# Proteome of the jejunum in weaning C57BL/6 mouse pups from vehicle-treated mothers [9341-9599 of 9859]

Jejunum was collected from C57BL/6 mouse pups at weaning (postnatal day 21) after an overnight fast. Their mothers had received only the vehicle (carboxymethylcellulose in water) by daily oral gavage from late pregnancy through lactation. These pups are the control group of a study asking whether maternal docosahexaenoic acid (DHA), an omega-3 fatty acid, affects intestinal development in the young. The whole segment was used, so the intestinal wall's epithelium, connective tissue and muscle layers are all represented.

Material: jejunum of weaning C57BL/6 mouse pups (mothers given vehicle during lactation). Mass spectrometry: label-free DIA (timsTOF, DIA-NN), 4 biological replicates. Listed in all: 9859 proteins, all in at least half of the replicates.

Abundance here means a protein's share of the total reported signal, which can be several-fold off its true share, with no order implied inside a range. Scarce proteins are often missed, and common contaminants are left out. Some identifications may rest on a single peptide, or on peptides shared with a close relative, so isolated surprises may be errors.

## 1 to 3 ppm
2010315B03Rik (RIKEN cDNA 2010315B03 gene) [J3QK55]
Abca1 (Phospholipid-transporting ATPase ABCA1) [P41233]
Abca2 (ATP-binding cassette sub-family A member 2) [P41234]
Abca8b (ABC-type organic anion transporter ABCA8B) [Q8K440]
Abcd2 (ATP-binding cassette sub-family D member 2) [Q61285]
Abtb1 (Ankyrin repeat and BTB/POZ domain-containing protein 1) [Q99LJ2]
Acbd4 [E9Q289]
Acvr2a (Activin receptor type-2A) [P27038]
Agr3 (Anterior gradient protein 3) [Q8R3W7]
Alpg (Alkaline phosphatase, germ cell type) [P24823]
Amotl2 (Angiomotin-like protein 2) [Q8K371]
Amz2 (Archaemetzincin-2) [Q400C8]
Ankrd50 (Ankyrin repeat domain 50) [A6H6J9]
Arhgap15 (Rho GTPase-activating protein 15) [Q811M1]
Arid3a (AT-rich interactive domain-containing protein 3A) [Q62431]
Armcx2 (Armadillo repeat-containing X-linked protein 2) [Q6A058]
Art4 (Ecto-ADP-ribosyltransferase 4) [Q9CRA0]
Arv1 (Protein ARV1) [Q9D0U9]
Ash1l (Histone-lysine N-methyltransferase ASH1L) [Q99MY8]
Atosb (Atos homolog protein B) [Q8BR27]
Atp11a (Phospholipid-transporting ATPase IH) [P98197]
Atp6v1g2 (V-type proton ATPase subunit G 2) [Q9WTT4]
Atrnl1 (Attractin-like protein 1) [Q6A051]
Bbs2 (BBSome complex member BBS2) [Q9CWF6]
Bnip3l (BCL2/adenovirus E1B 19 kDa protein-interacting protein 3-like) [Q9Z2F7]
Brip1 (Fanconi anemia group J protein homolog) [Q5SXJ3]
Btbd2 (BTB domain containing 2) [E9PY28]
Btg2 (Protein BTG2) [Q04211]
C1qtnf3 (Complement C1q tumor necrosis factor-related protein 3) [Q9ES30]
C8b (Complement component C8 beta chain) [Q8BH35]
C9 (Complement component C9) [P06683]
Cables1 (CDK5 and ABL1 enzyme substrate 1) [Q9ESJ1]
Cbfa2t2 (Protein CBFA2T2) [O70374]
Cbr2 (Carbonyl reductase [NADPH] 2) [P08074]
Cbx8 (Chromobox protein homolog 8) [Q9QXV1]
Ccl28 (C-C motif chemokine 28) [Q9JIL2]
Ccnb2 (G2/mitotic-specific cyclin-B2) [P30276]
Cd5 (T-cell surface glycoprotein CD5) [P13379]
Cdca2 (Cell division cycle-associated protein 2) [Q14B71]
Cdca5 (Sororin) [Q9CPY3]
Cdk19 (Cyclin-dependent kinase 19) [Q8BWD8]
Cdkn1c (Cyclin-dependent kinase inhibitor 1C) [P49919]
Cebpg (CCAAT/enhancer-binding protein gamma) [P53568]
Cenph (Centromere protein H) [Q9QYM8]
Cenpk (Centromere protein K) [Q9ESN5]
Cep128 (Centrosomal protein of 128 kDa) [Q8BI22]
Cerk (Ceramide kinase) [Q8K4Q7]
Chat (Choline O-acetyltransferase) [Q03059]
Chfr (E3 ubiquitin-protein ligase CHFR) [Q810L3]
Chst12 (Carbohydrate sulfotransferase 12) [Q99LL3]
Ckap2 (Cytoskeleton-associated protein 2) [Q3V1H1]
Clec10a (C-type lectin domain family 10 member A) [P49300]
Clec1a (C-type lectin domain family 1 member A) [Q8BWY2]
Cox18 (Cytochrome c oxidase assembly protein COX18, mitochondrial) [Q8VC74]
Cpa3 (Mast cell carboxypeptidase A) [P15089]
Crabp1 (Cellular retinoic acid-binding protein 1) [P62965]
Cttnbp2 (Cortactin-binding protein 2) [B9EJA2]
Cxcl16 (C-X-C motif chemokine 16) [Q8BSU2]
Dedd (Death effector domain-containing protein) [Q9Z1L3]
Dennd4a (DENN domain containing 4A) [E9Q8V6]
Dennd5a (DENN domain-containing protein 5A) [Q6PAL8]
Derl3 (Derlin-3) [Q9D8K3]
Dgcr6 (Protein DGCR6) [O35347]
Dgkg (Diacylglycerol kinase gamma) [Q91WG7]
Dgki (Diacylglycerol kinase iota) [D3YWQ0]
Dnaaf9 (Dynein axonemal assembly factor 9) [Q7TT23]
Dnal4 (Dynein axonemal light chain 4) [Q9DCM4]
Dnlz (DNL-type zinc finger protein) [Q9D113]
Dolk (Dolichol kinase) [Q8R2Y3]
Dot1l (Histone-lysine N-methyltransferase, H3 lysine-79 specific) [Q6XZL8]
Dpp6 (A-type potassium channel modulatory protein DPP6) [Q9Z218]
Duoxa2 (Dual oxidase maturation factor 2) [Q9D311]
Dyrk1b (Dual specificity tyrosine-phosphorylation-regulated kinase 1B) [Q9Z188]
Ebf3/Ebf1 (Transcription factor COE3) [O08791]
Ehf (ETS homologous factor) [O70273]
Eif1b (Eukaryotic translation initiation factor 1b) [Q9CXU9]
Emid1 (EMI domain-containing protein 1) [Q91VF5]
Esco1 (N-acetyltransferase ESCO1) [Q69Z69]
Fam171a1 (Family with sequence similarity 171, member A1) [A2ATK9]
Fsaf1 (40S small subunit processome assembly factor 1) [Q8CIL4]
Fundc1 (FUN14 domain-containing protein 1) [Q9DB70]
Gask1b (Golgi-associated kinase 1B) [Q3UPI1]
Gdap1l1 (Ganglioside-induced differentiation-associated protein 1-like 1) [Q8VE33]
Get1 (Guided entry of tail-anchored proteins factor 1) [Q8K0D7]
Gm5938 (Predicted gene 5938) [A2AEN9]
Gnat2 (Guanine nucleotide-binding protein G(t) subunit alpha-2) [P50149]
Gnb1l (Guanine nucleotide-binding protein subunit beta-like protein 1) [Q9EQ15]
Gpihbp1 (Glycosylphosphatidylinositol-anchored high density lipoprotein-binding protein 1) [Q9D1N2]
Gramd1c (Protein Aster-C) [Q8CI52]
Grk3 (G protein-coupled receptor kinase 3) [Q3UYH7]
Gsdma2 (Gasdermin-A2) [Q32M21]
H1-3 (Histone H1.3) [P43277]
Habp4 (Intracellular hyaluronan-binding protein 4) [Q9JKS5]
Hps4 (BLOC-3 complex member HPS4) [Q99KG7]
Hrc (Histidine rich calcium binding protein) [G5E8J6]
Ifi203 (Interferon-activable protein 203) [O35368]
Ighv1-47 (Immunoglobulin heavy variable 1-47) [A0A075B5V8]
Ighv1-82 (Immunoglobulin heavy variable 1-82) [A0A0B4J1J7]
Ighv3-6 (Ig heavy chain V region 3-6) [P18531]
Igkv10-94 (Immunoglobulin kappa variable 10-94) [A0A075B5L1]
Igkv14-100 [A0A075B5K7]
Igkv3-3 (Immunoglobulin kappa variable 3-3) [A0A140T8Q0]
Igkv3-5 (Immunoglobulin kappa chain variable 3-5) [A0A140T8M6]
Igkv8-27 (Immunoglobulin kappa chain variable 8-27) [A0A075B5N4]
Iglc1 (Immunoglobulin lambda constant 1) [A0A0G2JE99]
Il2rg (Cytokine receptor common subunit gamma) [P34902]
Il34 (Interleukin-34) [Q8R1R4]
Immp1l (Mitochondrial inner membrane protease subunit 1) [Q9CQU8]
Inafm2 (InaF motif containing 2) [A0A1L1STD6]
Ip6k2 (Inositol hexakisphosphate kinase 2) [Q80V72]
Iqcb1 (IQ calmodulin-binding motif-containing protein 1) [Q8BP00]
Irak1 (Interleukin-1 receptor-associated kinase 1) [Q62406]
Itgae (Integrin alpha-E) [Q60677]
Kazn (Kazrin) [Q69ZS8]
Kcnj8 (ATP-sensitive inward rectifier potassium channel 8) [P97794]
Kcnn3 (Small conductance calcium-activated potassium channel protein 3) [P58391]
Kctd21 (BTB/POZ domain-containing protein KCTD21) [Q3URF8]
Klhdc10 (Kelch domain-containing protein 10) [Q6PAR0]
Kmt2a (Histone-lysine N-methyltransferase 2A) [P55200]
Kxd1 (KxDL motif-containing protein 1) [Q80XH1]
Lcmt2 (tRNA wybutosine-synthesizing protein 4) [Q8BYR1]
Leprot (Leptin receptor gene-related protein) [O89013]
Limk1 (LIM domain kinase 1) [P53668]
Lrp10 (Low-density lipoprotein receptor-related protein 10) [Q7TQH7]
Lrp2bp (LRP2-binding protein) [Q9D4C6]
Ly6m (Lymphocyte antigen 6 family member M) [Q9CQ11]
Maff (Transcription factor MafF) [O54791]
Masp1 (Mannan-binding lectin serine protease 1) [P98064]
Mat1a (S-adenosylmethionine synthase isoform type-1) [Q91X83]
Mbip (MAP3K12-binding inhibitory protein 1) [Q99LQ1]
Mcm8 (DNA helicase MCM8) [Q9CWV1]
Mex3c (RNA-binding E3 ubiquitin-protein ligase MEX3C) [Q05A36]
Mier3 (Mesoderm induction early response protein 3) [Q3UHF3]
Mst1 (Hepatocyte growth factor-like protein) [P26928]
Mtcl1 (Microtubule cross-linking factor 1) [Q3UHU5]
Mtnap1 (Mitochondrial nucleoid-associated protein 1) [Q6PIX9]
Mtx3 (Metaxin) [D3YTP3]
Mup18/Mup6/Mup11 (Major urinary protein 18) [A2BIM8]
Mynn (Myoneurin) [Q99MD8]
Mzt2 (Mitotic-spindle organizing protein 2) [Q9CQ25]
Naaladl2 (N-acetylated alpha-linked acidic dipeptidase-like 2) [A0A0N4SUJ3]
Nacad (NAC-alpha domain-containing protein 1) [Q5SWP3]
Napepld (N-acyl-phosphatidylethanolamine-hydrolyzing phospholipase D) [Q8BH82]
Neurl3 (E3 ubiquitin-protein ligase NEURL3) [Q8CJC5]
Nfatc2 (Nuclear factor of activated T-cells, cytoplasmic 2) [Q60591]
Nlrp1a (NACHT, LRR and PYD domains-containing protein 1a) [Q2LKU9]
Nr1i3 (Nuclear receptor subfamily 1 group I member 3) [O35627]
Nsmaf (Protein FAN) [O35242]
Nt5m (5'(3')-deoxyribonucleotidase, mitochondrial) [Q8VCE6]
Ntn1 (Netrin-1) [O09118]
Nuak2 (NUAK family SNF1-like kinase 2) [Q8BZN4]
Ogfod2 (2-oxoglutarate and iron-dependent oxygenase domain-containing protein 2) [Q9CQ04]
Olfml3 (Olfactomedin-like protein 3) [Q8BK62]
Or4a80 (Olfactory receptor) [A2AUA2]
Osbp2 (Oxysterol-binding protein 2) [Q5QNQ6]
Ovol2 (Transcription factor Ovo-like 2) [Q8CIV7]
Pabir1 (P2R1A-PPP2R2A-interacting phosphatase regulator 1) [Q9DB52]
Padi2 (Protein-arginine deiminase type-2) [Q08642]
Pagr1a (PAXIP1-associated glutamate-rich protein 1A) [Q99L02]
Pah (Phenylalanine-4-hydroxylase) [P16331]
Paip2b (Polyadenylate-binding protein-interacting protein 2B) [Q91W45]
Pbx2 (Pre-B-cell leukemia transcription factor 2) [O35984]
Pfn3 (Profilin-3) [Q9DAD6]
Phf11b (PHD finger protein 11-like) [B4XVQ1]
Phf20 (PHD finger protein 20) [Q8BLG0]
Pilra (Paired immunoglobulin-like type 2 receptor alpha) [Q2YFS3]
Pla2g4c (Cytosolic phospholipase A2 gamma) [Q64GA5]
Plac8 (Placenta-specific gene 8 protein) [Q9JI48]
Plekhm2 (Pleckstrin homology domain-containing family M member 2) [Q80TQ5]
Pomgnt1 (Protein O-linked-mannose beta-1,2-N-acetylglucosaminyltransferase 1) [Q91X88]
Ppard (Peroxisome proliferator-activated receptor delta) [P35396]
Ppm1d (Protein phosphatase 1D) [Q9QZ67]
Ppp1r3d (Protein phosphatase 1 regulatory subunit) [A2AJW4]
Ppp2r3a (3222402P14Rik protein) [B2RXC8]
Pradc1 (Protease-associated domain-containing protein 1) [Q9D9N8]
Proser2 (Proline and serine-rich protein 2) [Q8C5R2]
Proz (Vitamin K-dependent protein Z) [Q9CQW3]
Prr5 (Proline-rich protein 5) [Q812A5]
Prss1l (trypsin) [Q792Y9]
Prtn3 (Myeloblastin) [Q61096]
Pyurf (Protein preY, mitochondrial) [Q9D1C3]
Q149G0 (UPF0561 protein C2orf68 homolog)
Q91WE4 (UPF0729 protein C18orf32 homolog)
Q9CX25 (Uncharacterized protein C10orf143 homolog)
Rab3il1 (Guanine nucleotide exchange factor for Rab-3A) [Q8VDV3]
Rab40c (Ras-related protein Rab-40C) [Q8VHQ4]
Rdh16f2 (Cis-retinol/3alpha hydroxysterol short-chain dehydrogenase-like protein) [Q8K3M1]
Reg3d (Reg III delta) [Q9QUS9]
Retreg1 (Reticulophagy regulator 1) [Q8VE91]
Rnf167 (E3 ubiquitin-protein ligase RNF167) [Q91XF4]
Rrp36 (Ribosomal RNA processing protein 36 homolog) [Q3UFY0]
Rusc1 (AP-4 complex accessory subunit RUSC1) [Q8BG26]
S1pr1 (Sphingosine 1-phosphate receptor 1) [O08530]
Sarm1 (NAD(+) hydrolase SARM1) [Q6PDS3]
Sat2 (Thialysine N-epsilon-acetyltransferase) [Q6P8J2]
Sav1 (Protein salvador homolog 1) [Q8VEB2]
Scgb1b2 (ABPA2) [O35176]
Sema3b (Semaphorin-3B) [Q62177]
Serpina1e (Alpha-1-antitrypsin 1-5) [Q00898]
Sgcg (Gamma-sarcoglycan) [P82348]
Sgsm1 (Small G protein signaling modulator 1) [Q8BPQ7]
Slc16a6 (Monocarboxylate transporter 7) [B1AT66]
Slc18a2 (Synaptic vesicular amine transporter) [Q8BRU6]
Slc18b1 (MFS-type transporter SLC18B1) [D3Z5L6]
Slc23a1 (Solute carrier family 23 member 1) [Q9Z2J0]
Slc24a3 (Sodium/potassium/calcium exchanger 3) [Q99PD7]
Slc25a34 (Solute carrier family 25 member 34) [A2ADF7]
Slc25a37 (Mitoferrin-1) [Q920G8]
Slc35c2 (Solute carrier family 35 member C2) [Q8VCX2]
Slc39a6 (Zinc transporter ZIP6) [Q8C145]
Slitrk5 (SLIT and NTRK-like protein 5) [Q810B7]
Smoc1 (SPARC-related modular calcium-binding protein 1) [Q8BLY1]
Smpx (Small muscular protein) [Q9DC77]
Snx10 (Sorting nexin-10) [Q9CWT3]
Snx8 (Sorting nexin-8) [Q8CFD4]
Sox6 (Transcription factor SOX-6) [P40645]
Spdl1 (Protein Spindly) [Q923A2]
Spn (Leukosialin) [P15702]
Sppl2b (Signal peptide peptidase-like 2B) [Q3TD49]
Sppl3 (Signal peptide peptidase-like 3) [Q9CUS9]
Srebf2 (Sterol regulatory element-binding protein 2) [Q3U1N2]
St7l (Suppressor of tumorigenicity 7 protein-like) [Q8K4P7]
Stfa2 (Stefin-2) [P35174]
Stx11 (Syntaxin-11) [Q9D3G5]
Sycn (Syncollin) [Q8VCK7]
Tasor2 (Protein TASOR 2) [Q5DTT3]
Tasp1 (Threonine aspartase 1) [Q8R1G1]
Tcf3 (Transcription factor E2-alpha) [P15806]
Tent5c (Terminal nucleotidyltransferase 5C) [Q5SSF7]
Timd4 (T-cell immunoglobulin and mucin domain-containing protein 4) [Q6U7R4]
Tm4sf5 (Transmembrane 4 superfamily member 5) [Q91XF2]
Tmbim1 (Protein lifeguard 3) [Q8BJZ3]
Tmem147 (BOS complex subunit TMEM147) [Q9CQG6]
Tmem175 (Endosomal/lysosomal proton channel TMEM175) [Q9CXY1]
Tmem86a (Lysoplasmalogenase TMEM86A) [Q9D8N3]
Trp53rka (non-specific serine/threonine protein kinase) [Q5U452]
U2af1l4 (Splicing factor U2AF 26 kDa subunit) [Q8BGJ9]
Ube2e3 (Ubiquitin-conjugating enzyme E2 E3) [P52483]
Ucp2 (Dicarboxylate carrier UCP2) [P70406]
Uqcc4 (Ubiquinol-cytochrome c reductase complex assembly factor 4) [Q6RUT7]
Vezt (Vezatin) [Q3ZK22]
Vipr1 (Vasoactive intestinal polypeptide receptor 1) [P97751]
Vmn1r54 (Vomeronasal type-1 receptor 54) [Q9EPB8]
Vsig2 (V-set and immunoglobulin domain-containing protein 2) [Q9Z109]
Vstm4 (V-set and transmembrane domain-containing protein 4) [T1NXB5]
Xkr9 (XK-related protein 9) [Q5GH62]
Xpa (DNA repair protein complementing XP-A cells homolog) [Q64267]
Xrcc3 (DNA repair protein XRCC3) [Q9CXE6]
Zbtb21 (Zinc finger and BTB domain containing 21) [E9Q3R9]
Zbtb38 (Zinc finger and BTB domain-containing protein 38) [Q3LR78]
Zfp36 (mRNA decay activator protein ZFP36) [P22893]
Zfp64 (Zinc finger protein 64) [Q99KE8]
Zfp7 (Zinc finger protein 7) [Q3TFZ4]
Znf131 (Zinc finger protein 131) [Q8K3J5]
Znf146 (Zinc finger protein OZF) [Q8BQN6]
Znf281 (Zinc finger protein 281) [Q99LI5]
Znf639 (Zinc finger protein 639) [Q99KZ6]
Znf654 (Zinc finger protein 654) [Q9DAU9]
Znf692 (Zinc finger protein 692) [Q3U381]